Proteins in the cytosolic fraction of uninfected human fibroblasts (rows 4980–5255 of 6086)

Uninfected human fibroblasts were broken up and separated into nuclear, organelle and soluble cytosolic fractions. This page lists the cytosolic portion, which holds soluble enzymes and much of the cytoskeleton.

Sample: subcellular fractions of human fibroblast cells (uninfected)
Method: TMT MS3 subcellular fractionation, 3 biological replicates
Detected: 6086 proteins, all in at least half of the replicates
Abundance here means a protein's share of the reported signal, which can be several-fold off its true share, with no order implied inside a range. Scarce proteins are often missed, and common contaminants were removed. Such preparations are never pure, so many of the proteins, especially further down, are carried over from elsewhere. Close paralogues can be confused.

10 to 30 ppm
ABCB10 – ATP-binding cassette sub-family B member 10, mitochondrial: known location: mitochondrion
ABT1 – Activator of basal transcription 1: known location: nucleus and nucleolus
ACAD10 – Acyl-CoA dehydrogenase family member 10
ACAN – Aggrecan core protein: known location: secreted and extracellular space
ACD – Adrenocortical dysplasia protein homolog: known location: nucleus and chromosome
ADAT3 – Probable inactive tRNA-specific adenosine deaminase-like protein 3
AGFG2 – Arf-GAP domain and FG repeat-containing protein 2
AKAP1 – A-kinase anchor protein 1, mitochondrial: known location: mitochondrion
ALAS1 – 5-aminolevulinate synthase, non-specific, mitochondrial: known location: mitochondrion
ALG11 – GDP-Man:Man(3)GlcNAc(2)-PP-Dol alpha-1,2-mannosyltransferase: known location: endoplasmic reticulum
ANKRD26 – Ankyrin repeat domain-containing protein 26
ARID2 – AT-rich interactive domain-containing protein 2: known location: nucleus
ARID3A – AT-rich interactive domain-containing protein 3A: known location: nucleus and cytoplasm
ARNT – Aryl hydrocarbon receptor nuclear translocator: known location: nucleus
ARSA – Arylsulfatase A: known location: endoplasmic reticulum and lysosome
ASB3 – Ankyrin repeat and SOCS box protein 3: known location: cytoplasm
ATF1 – Cyclic AMP-dependent transcription factor ATF-1: known location: nucleus
ATG2A – Autophagy-related protein 2 homolog A: known location: preautophagosomal structure membrane and lipid droplet
ATP5ME – ATP synthase F(0) complex subunit e, mitochondrial: known location: mitochondrion
ATP6AP2 – Renin receptor: known location: endoplasmic reticulum and lysosome
ATP7A – Copper-transporting ATPase 1: known location: Golgi and cell membrane
ATP8B1 – Phospholipid-transporting ATPase IC: known location: cell membrane and apical cell membrane
ATPAF1 – ATP synthase mitochondrial F1 complex assembly factor 1: known location: mitochondrion
ATRN – Attractin: known location: cell membrane and secreted
B3GAT3 – Galactosylgalactosylxylosylprotein 3-beta-glucuronosyltransferase 3: known location: Golgi
BAD – Bcl2-associated agonist of cell death: known location: mitochondrion and cytoplasm
BANP – Protein BANP: known location: nucleus and cytoplasm
BARD1 – BRCA1-associated RING domain protein 1: known location: nucleus
BLOC1S5 – Biogenesis of lysosome-related organelles complex 1 subunit 5
BORCS5 – BLOC-1-related complex subunit 5: known location: lysosome
BORCS7 – BLOC-1-related complex subunit 7: known location: lysosome
BUD23 – 18S rRNA (guanine-N(7))-methyltransferase: known location: nucleus and nucleoplasm
C11orf98 – Uncharacterized protein C11orf98
CCDC14 – Coiled-coil domain-containing protein 14: known location: cytoplasm and cytoskeleton
CCDC15 – Coiled-coil domain-containing protein 15: known location: cytoplasm and cytoskeleton
CCDC71L – Coiled-coil domain-containing protein 71L
CCNB2 – G2/mitotic-specific cyclin-B2
CCNK – Cyclin-K: known location: nucleus
CCNL2 – Cyclin-L2: known location: nucleus and nucleoplasm
CDC7 – Cell division cycle 7-related protein kinase: known location: nucleus
CDK14 – Cyclin-dependent kinase 14: known location: cell membrane and cytoplasm
CDT1 – DNA replication factor Cdt1: known location: nucleus and chromosome
CHCHD2P9 – Putative coiled-coil-helix-coiled-coil-helix domain-containing protein CHCHD2P9, mitochondrial: known location: mitochondrion
CHST14 – Carbohydrate sulfotransferase 14: known location: Golgi
CMIP – C-Maf-inducing protein: known location: nucleus and cytoplasm
CPT2 – Carnitine O-palmitoyltransferase 2, mitochondrial: known location: mitochondrion
CRIPT – Cysteine-rich PDZ-binding protein: known location: cytoplasm and synapse
CROCC2 – Ciliary rootlet coiled-coil protein 2
CSRP3 – Cysteine and glycine-rich protein 3: known location: nucleus and cytoplasm
CST3 – Cystatin-C: known location: secreted
DAXX – Death domain-associated protein 6: known location: cytoplasm and nucleus
DCUN1D3 – DCN1-like protein 3: known location: cell membrane and cytoplasm
DENND1A – DENN domain-containing protein 1A: known location: cytoplasmic vesicle and clathrin-coated vesicle membrane
DHX35 – Probable ATP-dependent RNA helicase DHX35
DHX40 – Probable ATP-dependent RNA helicase DHX40
DISC1 – Disrupted in schizophrenia 1 protein: known location: cytoplasm and cytoskeleton
DPY30 – Protein dpy-30 homolog: known location: nucleus and Golgi
DUS1L – tRNA-dihydrouridine(16/17) synthase [NAD(P)(+)]-like: known location: cytoplasm and nucleus
DYM – Dymeclin: known location: cytoplasm and Golgi
ECSIT – Evolutionarily conserved signaling intermediate in Toll pathway, mitochondrial: known location: cytoplasm and nucleus
EFEMP2 – EGF-containing fibulin-like extracellular matrix protein 2: known location: secreted and extracellular space
ELMO1 – Engulfment and cell motility protein 1: known location: cytoplasm and cell membrane
EMC8 – ER membrane protein complex subunit 8: known location: endoplasmic reticulum
ENDOG – Endonuclease G, mitochondrial: known location: mitochondrion
ENTR1 – Endosome-associated-trafficking regulator 1: known location: cytoplasm and early endosome
ERGIC2 – Endoplasmic reticulum-Golgi intermediate compartment protein 2: known location: endoplasmic reticulum and Golgi
ESPL1 – Separin: known location: cytoplasm and nucleus
ETV6 – Transcription factor ETV6: known location: nucleus
EVI2B – Protein EVI2B: known location: membrane
EXD2 – Exonuclease 3'-5' domain-containing protein 2: known location: mitochondrion and nucleus
EXOSC4 – Exosome complex component RRP41: known location: cytoplasm and nucleus
FADS1 – Acyl-CoA (8-3)-desaturase: known location: endoplasmic reticulum and mitochondrion
FAM193B – Protein FAM193B: known location: cytoplasm and nucleus
FAM76A – Protein FAM76A
FARS2 – Phenylalanine--tRNA ligase, mitochondrial: known location: mitochondrion
FBXL20 – F-box/LRR-repeat protein 20: known location: cytoplasm
FBXW8 – F-box/WD repeat-containing protein 8: known location: cytoplasm and perinuclear region
FGFR1 – Fibroblast growth factor receptor 1: known location: cell membrane and nucleus
FHIP2B – FHF complex subunit HOOK-interacting protein 2B
FIS1 – Mitochondrial fission 1 protein: known location: mitochondrion and peroxisome
FOXM1 – Forkhead box protein M1: known location: nucleus
FRMD8 – FERM domain-containing protein 8: known location: cytoplasm and cytosol
FRS2 – Fibroblast growth factor receptor substrate 2: known location: endomembrane system
FYN – Tyrosine-protein kinase Fyn: known location: cytoplasm and nucleus
GAB1 – GRB2-associated-binding protein 1
GAB2 – GRB2-associated-binding protein 2: known location: cytoplasm and cell membrane
GAN – Gigaxonin: known location: cytoplasm and cytoskeleton
GATB – Glutamyl-tRNA(Gln) amidotransferase subunit B, mitochondrial: known location: mitochondrion
GATC – Glutamyl-tRNA(Gln) amidotransferase subunit C, mitochondrial: known location: mitochondrion
GGCX – Vitamin K-dependent gamma-carboxylase: known location: endoplasmic reticulum
GNA12 – Guanine nucleotide-binding protein subunit alpha-12: known location: cell membrane and lateral cell membrane
GNAO1 – Guanine nucleotide-binding protein G(o) subunit alpha: known location: cell membrane and membrane
GON4L – GON-4-like protein: known location: nucleus
GPC6 – Glypican-6: known location: cell membrane and secreted
GPS2 – G protein pathway suppressor 2: known location: nucleus and mitochondrion
GRIK2 – Glutamate receptor ionotropic, kainate 2: known location: cell membrane and postsynaptic cell membrane
GTF2A1 – Transcription initiation factor IIA subunit 1: known location: nucleus
GTF2H2C – General transcription factor IIH subunit 2-like protein: known location: nucleus
GUF1 – Translation factor GUF1, mitochondrial: known location: mitochondrion
HAUS2 – HAUS augmin-like complex subunit 2: known location: cytoplasm and cytoskeleton
HLA-E – HLA class I histocompatibility antigen, alpha chain E: known location: cell membrane and Golgi
ICAM5 – Intercellular adhesion molecule 5: known location: membrane
ICE1 – Little elongation complex subunit 1: known location: nucleus and cajal body
ICE2 – Little elongation complex subunit 2: known location: nucleus
IFRD2 – Interferon-related developmental regulator 2
IKBKE – Inhibitor of nuclear factor kappa-B kinase subunit epsilon: known location: cytoplasm and nucleus
INTS8 – Integrator complex subunit 8: known location: nucleus and chromosome
IRF3 – Interferon regulatory factor 3: known location: cytoplasm and nucleus
ITFG1 – T-cell immunomodulatory protein: known location: secreted and membrane
JMY – Junction-mediating and -regulatory protein: known location: nucleus and cytoplasmic vesicle
KCNN2 – Small conductance calcium-activated potassium channel protein 2: known location: membrane and cytoplasm
KIAA1191 – Putative monooxygenase p33MONOX: known location: cytoplasm
KIZ – Centrosomal protein kizuna: known location: cytoplasm and cytoskeleton
KLHL20 – Kelch-like protein 20: known location: cytoplasm and perinuclear region
KLHL36 – Kelch-like protein 36
KMT2B – Histone-lysine N-methyltransferase 2B: known location: nucleus
KPTN – KICSTOR complex protein kaptin: known location: lysosome and cell projection
L2HGDH – L-2-hydroxyglutarate dehydrogenase, mitochondrial: known location: mitochondrion
LAYN – Layilin: known location: membrane
LDAH – Lipid droplet-associated hydrolase: known location: lipid droplet and endoplasmic reticulum
LENG8 – Leukocyte receptor cluster member 8
LIN9 – Protein lin-9 homolog: known location: nucleus and nucleoplasm
LPCAT1 – Lysophosphatidylcholine acyltransferase 1: known location: endoplasmic reticulum and Golgi
LPGAT1 – Acyl-CoA:lysophosphatidylglycerol acyltransferase 1: known location: endoplasmic reticulum
LRCH2 – Leucine-rich repeat and calponin homology domain-containing protein 2
LRP12 – Low-density lipoprotein receptor-related protein 12: known location: membrane and coated pit
LRRC7 – Leucine-rich repeat-containing protein 7: known location: cytoplasm and postsynaptic density
LRWD1 – Leucine-rich repeat and WD repeat-containing protein 1: known location: nucleus and chromosome
LSM8 – U6 snRNA-associated Sm-like protein LSm8: known location: nucleus
LZTS1 – Leucine zipper putative tumor suppressor 1: known location: cytoplasm and cell membrane
MAML2 – Mastermind-like protein 2: known location: nucleus
MBLAC2 – Acyl-coenzyme A thioesterase MBLAC2: known location: endoplasmic reticulum and cell membrane
MBOAT7 – Membrane-bound acylglycerophosphatidylinositol O-acyltransferase MBOAT7: known location: endoplasmic reticulum
MCAT – Malonyl-CoA-acyl carrier protein transacylase, mitochondrial: known location: mitochondrion
MECP2 – Methyl-CpG-binding protein 2: known location: nucleus
MED10 – Mediator of RNA polymerase II transcription subunit 10: known location: nucleus
MED6 – Mediator of RNA polymerase II transcription subunit 6: known location: nucleus
METTL15 – 12S rRNA N(4)-cytidine methyltransferase METTL15: known location: mitochondrion
METTL2B – tRNA N(3)-cytidine methyltransferase METTL2B: known location: cytoplasm
MFF – Mitochondrial fission factor: known location: mitochondrion and peroxisome
MID2 – Probable E3 ubiquitin-protein ligase MID2: known location: cytoplasm and cytoskeleton
MIS18A – Protein Mis18-alpha: known location: nucleus and chromosome
MKRN1 – E3 ubiquitin-protein ligase makorin-1
MMTAG2 – Multiple myeloma tumor-associated protein 2
MRPL20 – Large ribosomal subunit protein bL20m: known location: mitochondrion
MRPL23 – Large ribosomal subunit protein uL23m: known location: mitochondrion
MRPL38 – Large ribosomal subunit protein mL38: known location: mitochondrion
MRPS21 – Small ribosomal subunit protein bS21m: known location: mitochondrion
MUL1 – Mitochondrial ubiquitin ligase activator of NFKB 1: known location: mitochondrion and peroxisome
MX2 – Interferon-induced GTP-binding protein Mx2: known location: cytoplasm and nucleus
NARF – Nuclear prelamin A recognition factor: known location: nucleus
NCKAP5L – Nck-associated protein 5-like: known location: cytoplasm and cytoskeleton
NDOR1 – NADPH-dependent diflavin oxidoreductase 1: known location: cytoplasm and perinuclear region
NDUFAB1 – Acyl carrier protein, mitochondrial: known location: mitochondrion
NEK3 – Serine/threonine-protein kinase Nek3: known location: cytoplasm and cell projection
NFIX – Nuclear factor 1 X-type: known location: nucleus
NFU1 – NFU1 iron-sulfur cluster scaffold homolog, mitochondrial: known location: mitochondrion and cytoplasm
NHEJ1 – Non-homologous end-joining factor 1: known location: nucleus and chromosome
NHSL1 – NHS-like protein 1
NOP10 – H/ACA ribonucleoprotein complex subunit 3: known location: nucleus and nucleolus
NOP9 – Nucleolar protein 9
NRG1 – Pro-neuregulin-1, membrane-bound isoform: known location: cell membrane and secreted
NRGN – Neurogranin
NSD1 – Histone-lysine N-methyltransferase, H3 lysine-36 specific: known location: nucleus and chromosome
NSMCE1 – Non-structural maintenance of chromosomes element 1 homolog: known location: nucleus and chromosome
NSMCE2 – E3 SUMO-protein ligase NSE2: known location: nucleus and chromosome
NUP42 – Nucleoporin NUP42: known location: nucleus and nuclear pore complex
NXT2 – NTF2-related export protein 2: known location: nucleus and cytoplasm
OSMR – Oncostatin-M-specific receptor subunit beta: known location: membrane
PANX1 – Pannexin-1: known location: cell membrane and endoplasmic reticulum
PBX3 – Pre-B-cell leukemia transcription factor 3: known location: nucleus
PEX3 – Peroxisomal biogenesis factor 3: known location: peroxisome
PGAM5 – Serine/threonine-protein phosphatase PGAM5, mitochondrial: known location: mitochondrion
PHF1 – PHD finger protein 1: known location: nucleus and cytoplasm
PHLPP2 – PH domain leucine-rich repeat-containing protein phosphatase 2: known location: cytoplasm and membrane
PIMREG – Protein PIMREG: known location: nucleus and nucleolus
PIP5K1C – Phosphatidylinositol 4-phosphate 5-kinase type-1 gamma: known location: cell membrane and endomembrane system
PISD – Phosphatidylserine decarboxylase proenzyme, mitochondrial: known location: mitochondrion and cytoplasm
POLR3D – DNA-directed RNA polymerase III subunit RPC4: known location: nucleus
POP4 – Ribonuclease P protein subunit p29: known location: nucleus and nucleolus
PPP1R35 – Protein phosphatase 1 regulatory subunit 35: known location: cytoplasm and cytoskeleton
PRG4 – Proteoglycan 4: known location: secreted
PRR12 – Proline-rich protein 12: known location: nucleus and postsynaptic density
PRXL2C – Peroxiredoxin-like 2C
PTBP2 – Polypyrimidine tract-binding protein 2: known location: nucleus
PTCD1 – Pentatricopeptide repeat-containing protein 1, mitochondrial: known location: mitochondrion
PTP4A2 – Protein tyrosine phosphatase type IVA 2: known location: cell membrane and early endosome
PVR – Poliovirus receptor: known location: cell membrane and secreted
R3HDM2 – R3H domain-containing protein 2: known location: nucleus
RAB30 – Ras-related protein Rab-30: known location: membrane and Golgi
RAB31 – Ras-related protein Rab-31: known location: Golgi and early endosome
RAB43 – Ras-related protein Rab-43: known location: cytoplasmic vesicle and phagosome
RAD17 – Cell cycle checkpoint protein RAD17: known location: nucleus and chromosome
RAD9A – Cell cycle checkpoint control protein RAD9A: known location: nucleus
RAMAC – RNA guanine-N7 methyltransferase activating subunit: known location: nucleus
RAP2B – Ras-related protein Rap-2b: known location: recycling endosome membrane
RBIS – Ribosomal biogenesis factor: known location: nucleus and nucleolus
RCC1L – RCC1-like G exchanging factor-like protein: known location: mitochondrion
RECQL4 – ATP-dependent DNA helicase Q4: known location: cytoplasm and nucleus
RFT1 – Man(5)GlcNAc(2)-PP-dolichol translocation protein RFT1: known location: endoplasmic reticulum
RIPOR2 – Rho family-interacting cell polarization regulator 2: known location: cytoplasm and cytoskeleton
RLF – Zinc finger protein Rlf: known location: nucleus
RNF13 – E3 ubiquitin-protein ligase RNF13: known location: endoplasmic reticulum and late endosome membrane
ROBO2 – Roundabout homolog 2: known location: membrane
RPL36AL – Ribosomal protein eL42-like: known location: cytoplasm
RPS6KB2 – Ribosomal protein S6 kinase beta-2: known location: cytoplasm and nucleus
RSRC1 – Serine/Arginine-related protein 53: known location: nucleus and cytoplasm
RSRC2 – Arginine/serine-rich coiled-coil protein 2
RYBP – RING1 and YY1-binding protein: known location: nucleus and cytoplasm
SCAMP1 – Secretory carrier-associated membrane protein 1: known location: Golgi and recycling endosome membrane
SCD – Stearoyl-CoA desaturase: known location: endoplasmic reticulum
SCLT1 – Sodium channel and clathrin linker 1: known location: cytoplasm and cytoskeleton
SCO2 – Protein SCO2 homolog, mitochondrial: known location: mitochondrion
SELENOO – Protein adenylyltransferase SelO, mitochondrial: known location: mitochondrion
SEMA5A – Semaphorin-5A: known location: membrane
SEPSECS – O-phosphoseryl-tRNA(Sec) selenium transferase: known location: cytoplasm
SGSM3 – Small G protein signaling modulator 3: known location: cytoplasm
SLC39A10 – Zinc transporter ZIP10: known location: cell membrane and apical cell membrane
SMPD1 – Sphingomyelin phosphodiesterase: known location: lysosome and lipid droplet
SNRPE – Small nuclear ribonucleoprotein E: known location: cytoplasm and cytosol
SNX11 – Sorting nexin-11: known location: cell membrane and endosome
SORT1 – Sortilin: known location: Golgi and endosome membrane
SPTY2D1 – Protein SPT2 homolog: known location: nucleus and nucleolus
SS18 – Protein SSXT: known location: nucleus
SSX2IP – Afadin- and alpha-actinin-binding protein: known location: cell junction and adherens junction
STIL – SCL-interrupting locus protein: known location: cytoplasm and cytosol
STIM2 – Stromal interaction molecule 2: known location: endoplasmic reticulum
STOML1 – Stomatin-like protein 1: known location: membrane and late endosome membrane
STX16 – Syntaxin-16: known location: Golgi and cytoplasm
STX17 – Syntaxin-17: known location: endoplasmic reticulum and smooth endoplasmic reticulum membrane
STX2 – Syntaxin-2: known location: membrane
SULF1 – Extracellular sulfatase Sulf-1: known location: endoplasmic reticulum and Golgi
SUOX – Sulfite oxidase, mitochondrial: known location: mitochondrion
SUPT20H – Transcription factor SPT20 homolog: known location: nucleus
TAF9 – Transcription initiation factor TFIID subunit 9: known location: nucleus
TAPT1 – Transmembrane anterior posterior transformation protein 1 homolog: known location: cytoplasm and cytoskeleton
TARS2 – Threonine--tRNA ligase, mitochondrial: known location: mitochondrion
TENT5A – Terminal nucleotidyltransferase 5A: known location: cytoplasm
THAP12 – 52 kDa repressor of the inhibitor of the protein kinase
THEM4 – Acyl-coenzyme A thioesterase THEM4: known location: cell membrane and cell projection
THEM6 – Protein THEM6: known location: secreted
THOC7 – THO complex subunit 7: known location: cytoplasm and nucleus
THTPA – Thiamine-triphosphatase: known location: cytoplasm
TMEM245 – Transmembrane protein 245: known location: membrane
TMEM63B – Mechanosensitive cation channel TMEM63B: known location: cell membrane and endoplasmic reticulum
TOR1B – Torsin-1B: known location: endoplasmic reticulum and nucleus
TOR3A – Torsin-3A: known location: cytoplasm and endoplasmic reticulum
TOX2 – TOX high mobility group box family member 2: known location: nucleus
TP53 – Cellular tumor antigen p53: known location: cytoplasm and nucleus
TRA2A – Transformer-2 protein homolog alpha: known location: nucleus
TRABD – TraB domain-containing protein
TRAPPC1 – Trafficking protein particle complex subunit 1: known location: Golgi and endoplasmic reticulum
TRIAP1 – TP53-regulated inhibitor of apoptosis 1: known location: mitochondrion
TRMU – Mitochondrial tRNA-specific 2-thiouridylase 1: known location: mitochondrion
TRPM4 – Transient receptor potential cation channel subfamily M member 4: known location: cell membrane and endoplasmic reticulum
TRPM7 – Transient receptor potential cation channel subfamily M member 7: known location: cell membrane and cytoplasmic vesicle membrane
TRPS1 – Zinc finger transcription factor Trps1: known location: nucleus
TSSC4 – U5 small nuclear ribonucleoprotein TSSC4: known location: nucleus and cytoplasm
TTC19 – Tetratricopeptide repeat protein 19, mitochondrial: known location: mitochondrion
TTC39B – Tetratricopeptide repeat protein 39B
TWSG1 – Twisted gastrulation protein homolog 1: known location: secreted
UFSP2 – Ufm1-specific protease 2: known location: endoplasmic reticulum and cytoplasm
UHRF2 – E3 ubiquitin-protein ligase UHRF2: known location: nucleus and chromosome
URB2 – Unhealthy ribosome biogenesis protein 2 homolog: known location: nucleus and nucleolus
USP3 – Ubiquitin carboxyl-terminal hydrolase 3: known location: nucleus and cytoplasm
UXT – Protein UXT: known location: cytoplasm and nucleus
VEPH1 – Ventricular zone-expressed PH domain-containing protein homolog 1: known location: cell membrane
VEZF1 – Vascular endothelial zinc finger 1: known location: nucleus
VPS13B – Intermembrane lipid transfer protein VPS13B: known location: recycling endosome membrane and cytoplasmic vesicle
VPS54 – Vacuolar protein sorting-associated protein 54: known location: Golgi and membrane
WDFY2 – WD repeat and FYVE domain-containing protein 2: known location: endosome and early endosome
WDR83 – WD repeat domain-containing protein 83: known location: cytoplasm and lysosome
ZCCHC9 – Zinc finger CCHC domain-containing protein 9: known location: nucleus and nucleolus
ZNF428 – Zinc finger protein 428
ZNF687 – Zinc finger protein 687: known location: cytoplasm and nucleus
ZNHIT6 – Box C/D snoRNA protein 1